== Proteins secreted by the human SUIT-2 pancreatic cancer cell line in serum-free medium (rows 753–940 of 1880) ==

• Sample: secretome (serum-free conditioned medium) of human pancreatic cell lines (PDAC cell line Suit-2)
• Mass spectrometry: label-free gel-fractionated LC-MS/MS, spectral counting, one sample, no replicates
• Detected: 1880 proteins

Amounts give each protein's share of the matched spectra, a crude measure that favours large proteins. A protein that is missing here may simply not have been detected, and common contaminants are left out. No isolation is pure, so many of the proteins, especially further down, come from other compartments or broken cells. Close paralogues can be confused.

Aminoacyl tRNA synthase complex-interacting multifunctional protein 1 (AIMP1): 0.028%, known location: nucleus and cytoplasm; Cation-independent mannose-6-phosphate receptor (IGF2R): 0.028%, known location: Golgi and endosome membrane; Eukaryotic translation initiation factor 3 subunit E (EIF3E): 0.028%, known location: cytoplasm and nucleus; Carbohydrate sulfotransferase 14 (CHST14): 0.028%, known location: Golgi; Tissue alpha-L-fucosidase (FUCA1): 0.028%, known location: lysosome; Lysosomal alpha-mannosidase (MAN2B1): 0.028%, known location: lysosome; Splicing factor 3B subunit 2 (SF3B2): 0.028%, known location: nucleus; Discoidin, CUB and LCCL domain-containing protein 1 (DCBLD1): 0.028%, known location: membrane; Activated RNA polymerase II transcriptional coactivator p15 (SUB1): 0.028%, known location: nucleus; Cullin-1 (CUL1): 0.028%; Sushi repeat-containing protein SRPX (SRPX): 0.028%, known location: cell surface; Translation initiation factor eIF2B subunit alpha (EIF2B1): 0.028%, known location: cytoplasm and cytosol; Integrin beta-1 (ITGB1): 0.028%, known location: cell membrane and cell projection; Ras-related C3 botulinum toxin substrate 1 (RAC1): 0.028%, known location: cell membrane and melanosome; DNA repair protein RAD50 (RAD50): 0.028%, known location: nucleus and chromosome; Tubulointerstitial nephritis antigen-like (TINAGL1): 0.028%, known location: secreted; Rho GTPase-activating protein 18 (ARHGAP18): 0.028%, known location: cytoplasm; Mitotic checkpoint protein BUB3 (BUB3): 0.028%, known location: nucleus and chromosome; Isochorismatase domain-containing protein 1 (ISOC1): 0.028%; Beta-1,4-galactosyltransferase 1 (B4GALT1): 0.028%, known location: Golgi and cell membrane; Structural maintenance of chromosomes protein 3 (SMC3): 0.028%, known location: nucleus and chromosome; Procathepsin L (CTSL/CTSL3P): 0.028%, known location: lysosome and apical cell membrane; 10 kDa heat shock protein, mitochondrial (HSPE1): 0.028%, known location: mitochondrion; Chromobox protein homolog 3 (CBX3): 0.028%, known location: nucleus; Sortilin-related receptor (SORL1): 0.028%, known location: Golgi and endosome membrane; Farnesyl pyrophosphate synthase (FDPS): 0.028%, known location: cytoplasm.
Jupiter microtubule associated homolog 2 (JPT2): 0.028%, known location: cytoplasm and nucleus; DNA replication licensing factor MCM3 (MCM3): 0.028%, known location: nucleus and chromosome; Ephrin-B2 (EFNB2): 0.028%, known location: cell membrane and cell junction; DNA replication licensing factor MCM7 (MCM7): 0.028%, known location: nucleus and chromosome; Multifunctional protein CAD (CAD): 0.028%, known location: cytoplasm and nucleus; Peptidyl-prolyl cis-trans isomerase FKBP5 (FKBP5): 0.028%, known location: cytoplasm and nucleus; Proteasome subunit beta type-6 (PSMB6): 0.028%, known location: cytoplasm and nucleus; 5'-nucleotidase (NT5E): 0.028%, known location: cell membrane; Collagen alpha-1(I) chain (COL1A1): 0.028%, known location: secreted and extracellular space; SUMO-activating enzyme subunit 2 (UBA2): 0.026%, known location: cytoplasm and nucleus; Ubiquitin-conjugating enzyme E2 K (UBE2K): 0.026%, known location: cytoplasm; Platelet-activating factor acetylhydrolase IB subunit alpha2 (PAFAH1B2): 0.026%, known location: cytoplasm; Coatomer subunit epsilon (COPE): 0.026%, known location: cytoplasm and Golgi; 26S proteasome non-ATPase regulatory subunit 13 (PSMD13): 0.026%; Small ribosomal subunit protein uS5 (RPS2): 0.026%, known location: cytoplasm and nucleus; Profilin-2 (PFN2): 0.026%, known location: cytoplasm and cytoskeleton; Growth factor receptor-bound protein 2 (GRB2): 0.026%, known location: nucleus and cytoplasm; Tyrosine-protein phosphatase non-receptor type 11 (PTPN11): 0.026%, known location: cytoplasm and nucleus; N-myc-interactor (NMI): 0.026%, known location: cytoplasm and nucleus; KH domain-containing, RNA-binding, signal transduction-associated protein 1 (KHDRBS1/KHDRBS2): 0.026%, known location: nucleus and cytoplasm; C-Jun-amino-terminal kinase-interacting protein 4 (SPAG9/MAPK8IP3): 0.026%, known location: cytoplasm and perinuclear region; Sortilin (SORT1): 0.026%, known location: Golgi and endosome membrane; Bone morphogenetic protein 4 (BMP4): 0.026%, known location: secreted and extracellular space; Enolase-phosphatase E1 (ENOPH1): 0.026%, known location: cytoplasm and nucleus; F-actin-capping protein subunit alpha-2 (CAPZA2): 0.026%; Myosin light polypeptide 6 (MYL6): 0.026%.
Regenerating islet-derived protein 4 (REG4): 0.026%, known location: secreted; Catalase (CAT): 0.026%, known location: peroxisome; Interleukin-6 receptor subunit beta (IL6ST): 0.026%, known location: cell membrane and secreted; PRKC apoptosis WT1 regulator protein (PAWR): 0.026%, known location: cytoplasm and nucleus; Mini-chromosome maintenance complex-binding protein (MCMBP): 0.026%, known location: nucleus; Ubiquitin carboxyl-terminal hydrolase 7 (USP7): 0.026%, known location: nucleus and cytoplasm; Acyl-CoA-binding protein (DBI): 0.026%, known location: endoplasmic reticulum and Golgi; Alpha-taxilin (TXLNA): 0.026%; Ubiquitin-associated protein 2-like (UBAP2L): 0.026%, known location: nucleus and chromosome; Elongation factor 1-beta (EEF1B2): 0.026%; Cathepsin F (CTSF): 0.026%, known location: lysosome; Flavin reductase (NADPH) (BLVRB): 0.026%, known location: cytoplasm; MYG1 exonuclease (MYG1): 0.026%, known location: nucleus and nucleoplasm; Gamma-glutamylcyclotransferase (GGCT): 0.026%; Pseudouridylate synthase 7 homolog (PUS7): 0.026%, known location: nucleus; Ribosome-binding protein 1 (RRBP1/NIN): 0.026%, known location: endoplasmic reticulum; Ubiquitin-conjugating enzyme E2 L3 (UBE2L3): 0.026%, known location: nucleus and cytoplasm; 5-oxoprolinase (OPLAH): 0.026%, known location: cytoplasm and cytosol; Phospholipase A-2-activating protein (PLAA): 0.026%, known location: nucleus and cytoplasm; Glutamine--tRNA ligase (QARS1): 0.026%, known location: cytoplasm and cytosol; Dynein light chain 1, cytoplasmic (DYNLL1): 0.026%, known location: cytoplasm and cytoskeleton; Myosin regulatory light chain 12A (MYL12A/MYL12B): 0.026%; Lysosomal acid lipase/cholesteryl ester hydrolase (LIPA): 0.026%, known location: lysosome; Poly(rC)-binding protein 2 (PCBP2/PCBP3): 0.026%, known location: nucleus and cytoplasm; Ribosome maturation protein SBDS (SBDS): 0.026%, known location: cytoplasm and nucleus; Aldo-keto reductase family 1 member C1 (AKR1C1): 0.026%, known location: cytoplasm and cytosol.
Contactin-associated protein-like 3 (CNTNAP3/CNTNAP3B): 0.026%, known location: cell membrane and secreted; Prostaglandin E synthase 3 (PTGES3): 0.026%, known location: cytoplasm; Protein disulfide-isomerase A6 (PDIA6): 0.026%, known location: endoplasmic reticulum and cell membrane; Putative heat shock protein HSP 90-beta 2 (HSP90AB2P): 0.026%, known location: cytoplasm; Histone-binding protein RBBP7 (RBBP7): 0.026%, known location: nucleus; Density-regulated protein (DENR): 0.026%, known location: cytoplasm; ADP-ribosylation factor 1 (ARF1/ARF3): 0.026%, known location: Golgi and synapse; Mitogen-activated protein kinase 1 (MAPK1): 0.026%, known location: cytoplasm and cytoskeleton; Mesencephalic astrocyte-derived neurotrophic factor (MANF): 0.026%, known location: secreted and endoplasmic reticulum; U1 small nuclear ribonucleoprotein A (SNRPA): 0.026%, known location: nucleus; Poly(U)-binding-splicing factor PUF60 (PUF60): 0.026%, known location: nucleus; Kit ligand (KITLG): 0.026%, known location: cell membrane and cytoplasm; Actin-related protein 2/3 complex subunit 3 (ARPC3): 0.024%, known location: cytoplasm and cytoskeleton; Twinfilin-1 (TWF1): 0.024%, known location: cytoplasm and cytoskeleton; Histone deacetylase 2 (HDAC2): 0.024%, known location: nucleus and cytoplasm; Thymosin beta-4 (TMSB4X): 0.024%, known location: cytoplasm and cytoskeleton; Importin subunit alpha-3 (KPNA4): 0.024%, known location: cytoplasm and nucleus; Protein S100-A16 (S100A16): 0.024%, known location: nucleus and nucleolus; Thioredoxin domain-containing protein 17 (TXNDC17): 0.024%, known location: cytoplasm; Cytochrome c (CYCS): 0.024%, known location: mitochondrion; Peptidyl-prolyl cis-trans isomerase NIMA-interacting 1 (PIN1/PIN1P1): 0.024%, known location: nucleus and cytoplasm; Protein transport protein Sec23B (SEC23B): 0.024%, known location: cytoplasmic vesicle and copii-coated vesicle membrane; Dihydropteridine reductase (QDPR): 0.024%; Thymidylate synthase (TYMS): 0.024%, known location: nucleus and cytoplasm; Prefoldin subunit 2 (PFDN2): 0.024%, known location: nucleus and cytoplasm; Adenylate kinase isoenzyme 1 (AK1/AK5): 0.024%, known location: cytoplasm.
Eukaryotic translation initiation factor 3 subunit H (EIF3H): 0.024%, known location: cytoplasm; RNA transcription, translation and transport factor protein (RTRAF): 0.024%, known location: nucleus and cytoplasm; Na(+)/H(+) exchange regulatory cofactor NHE-RF1 (NHERF1): 0.024%, known location: cytoplasm and apical cell membrane; Large ribosomal subunit protein eL20 (RPL18A): 0.024%, known location: cytoplasm; Tyrosine-protein phosphatase non-receptor type substrate 1 (SIRPA/SIRPB1/SIRPG): 0.024%, known location: membrane; RNA-binding protein Raly (RALY): 0.024%, known location: nucleus; Large ribosomal subunit protein uL22 (RPL17): 0.024%, known location: cytoplasm; eIF5-mimic protein 2 (BZW1): 0.024%; Lysyl oxidase homolog 4 (LOXL4): 0.024%, known location: secreted and extracellular space; Cysteine--tRNA ligase, cytoplasmic (CARS1): 0.024%, known location: cytoplasm; Dihydropyrimidine dehydrogenase [NADP(+)] (DPYD): 0.024%, known location: cytoplasm; Signal transducer and activator of transcription 1-alpha/beta (STAT1): 0.024%, known location: cytoplasm and nucleus; cAMP-dependent protein kinase type I-alpha regulatory subunit (PRKAR1A/PRKAR1B): 0.024%, known location: cell membrane; UL16-binding protein 2 (ULBP2/RAET1G/RAET1L): 0.024%, known location: cell membrane and endoplasmic reticulum; Signal transducing adapter molecule 1 (STAM): 0.024%, known location: cytoplasm and early endosome membrane; Calcium/calmodulin-dependent protein kinase type II subunit delta (CAMK2D): 0.024%, known location: cell membrane and sarcolemma; Beta-arrestin-1 (ARRB1/SAG): 0.024%, known location: cytoplasm and nucleus; Angiogenin (ANG): 0.024%, known location: secreted and nucleus; Small ribosomal subunit protein uS9 (RPS16): 0.024%, known location: cytoplasm and nucleus; Malignant T-cell-amplified sequence 1 (MCTS1): 0.024%, known location: cytoplasm; Oligoribonuclease, mitochondrial (REXO2): 0.024%, known location: mitochondrion and cytoplasm; Large ribosomal subunit protein uL16 (RPL10/RPL10L): 0.024%, known location: cytoplasm; Uroporphyrinogen decarboxylase (UROD): 0.024%, known location: cytoplasm and cytosol; Cytoplasmic FMR1-interacting protein 1 (CYFIP1): 0.024%, known location: cytoplasm and perinuclear region; Eukaryotic translation initiation factor 5 (EIF5): 0.024%, known location: cytoplasm; Eukaryotic translation initiation factor 5B (EIF5B): 0.024%, known location: cytoplasm.
Coiled-coil domain-containing protein 124 (CCDC124): 0.024%, known location: cytoplasm and cytoskeleton; Chromobox protein homolog 5 (CBX5): 0.024%, known location: nucleus and chromosome; Lysozyme C (LYZ): 0.024%, known location: secreted; Acireductone dioxygenase (ADI1): 0.024%, known location: cytoplasm and nucleus; Xylosyltransferase 2 (XYLT2): 0.024%, known location: Golgi and secreted; Lysosomal phospholipase A and acyltransferase (PLA2G15): 0.024%, known location: lysosome and secreted; Serpin H1 (SERPINH1): 0.024%, known location: endoplasmic reticulum; Partner of Y14 and mago (PYM1): 0.024%, known location: cytoplasm and nucleus; Neogenin (NEO1): 0.024%, known location: cell membrane; Ganglioside GM2 activator (GM2A): 0.024%, known location: lysosome; 26S proteasome regulatory subunit 4 (PSMC1): 0.024%, known location: cytoplasm and nucleus; Cathepsin S (CTSS): 0.024%, known location: lysosome and secreted; Methylthioribulose-1-phosphate dehydratase (APIP): 0.024%, known location: cytoplasm; Sushi repeat-containing protein SRPX2 (SRPX2): 0.024%, known location: secreted and cytoplasm; Dynamin-1-like protein (DNM1L): 0.024%, known location: cytoplasm and cytosol; m7GpppX diphosphatase (DCPS): 0.024%, known location: cytoplasm and nucleus; ELAV-like protein 1 (ELAVL1/ELAVL2/ELAVL4): 0.024%, known location: cytoplasm and nucleus; FACT complex subunit SSRP1 (SSRP1): 0.024%, known location: nucleus and nucleolus; Large ribosomal subunit protein uL6 (RPL9): 0.024%, known location: cytoplasm; Ras-related protein Rab-7a (RAB7A): 0.024%, known location: cytoplasmic vesicle and phagosome membrane; Leucine-rich repeat transmembrane protein FLRT3 (FLRT3): 0.024%, known location: cell membrane and presynaptic cell membrane; Glyoxylate reductase/hydroxypyruvate reductase (GRHPR): 0.024%; Cystatin-S (CST4/CST2): 0.024%, known location: secreted; Phosphoserine phosphatase (PSPH): 0.024%, known location: cytoplasm and cytosol; Adenylate kinase 2, mitochondrial (AK2): 0.022%, known location: mitochondrion; Histone H2B type 1-L (H2BC13/H2BC14/H2BC15/…): 0.022%, known location: nucleus and chromosome.
Low-density lipoprotein receptor-related protein 11 (LRP11): 0.022%, known location: membrane; Immunoglobulin lambda-1 light chain (IGLL5/IGLC1): 0.022%, known location: secreted and cell membrane; COP9 signalosome complex subunit 2 (COPS2): 0.022%, known location: cytoplasm and nucleus; POTE ankyrin domain family member E (POTEE/POTEF/POTEI/…): 0.022%; Glia-derived nexin (SERPINE2): 0.022%, known location: secreted and extracellular space; Cleavage and polyadenylation specificity factor subunit 5 (NUDT21): 0.022%, known location: nucleus and cytoplasm; Carbonic anhydrase 2 (CA2): 0.022%, known location: cytoplasm and cell membrane; UDP-glucose:glycoprotein glucosyltransferase 1 (UGGT1/UGGT2): 0.022%, known location: endoplasmic reticulum; Notchless protein homolog 1 (NLE1): 0.022%, known location: nucleus and nucleolus; Acetoacetyl-CoA synthetase (AACS): 0.022%, known location: cytoplasm and cytosol; Clathrin light chain B (CLTB): 0.022%, known location: cytoplasmic vesicle membrane and membrane; Dynamin-2 (DNM2): 0.022%, known location: cytoplasm and cytoskeleton; Thioredoxin-dependent peroxide reductase, mitochondrial (PRDX3): 0.022%, known location: mitochondrion and cytoplasm; Protein transport protein Sec24C (SEC24C): 0.022%, known location: cytoplasmic vesicle and copii-coated vesicle membrane; Small ubiquitin-related modifier 2 (SUMO2): 0.022%, known location: nucleus and pml body; Glutamate dehydrogenase 1, mitochondrial (GLUD1/GLUD2): 0.022%, known location: mitochondrion and endoplasmic reticulum; ATP-dependent RNA helicase DDX42 (DDX42): 0.022%, known location: cytoplasm and nucleus; Peptidyl-prolyl cis-trans isomerase FKBP10 (FKBP10): 0.022%, known location: endoplasmic reticulum; Small ribosomal subunit protein eS10 (RPS10/RPS10P5): 0.022%, known location: cytoplasm and nucleus; Actin-like protein 6A (ACTL6A/ACTL6B): 0.022%, known location: nucleus; Aspartyl aminopeptidase (DNPEP): 0.022%, known location: cytoplasm; AH receptor-interacting protein (AIP): 0.022%, known location: cytoplasm; Aminoacylase-1 (ACY1): 0.022%, known location: cytoplasm; Deoxyribonuclease TATDN1 (TATDN1): 0.022%, known location: nucleus; Tumor necrosis factor receptor superfamily member 11B (TNFRSF11B): 0.022%, known location: secreted; Heme-binding protein 1 (HEBP1): 0.022%, known location: cytoplasm.
Multiple epidermal growth factor-like domains protein 6 (MEGF6): 0.022%, known location: secreted; Deoxycytidine kinase (DCK): 0.022%, known location: nucleus; Ras-related protein R-Ras (RRAS): 0.022%, known location: cell membrane; Hydroxymethylglutaryl-CoA synthase, cytoplasmic (HMGCS1): 0.022%, known location: cytoplasm; Y-box-binding protein 3 (YBX3): 0.022%, known location: cytoplasm and nucleus; Eukaryotic translation initiation factor 6 (EIF6): 0.022%, known location: cytoplasm and nucleus.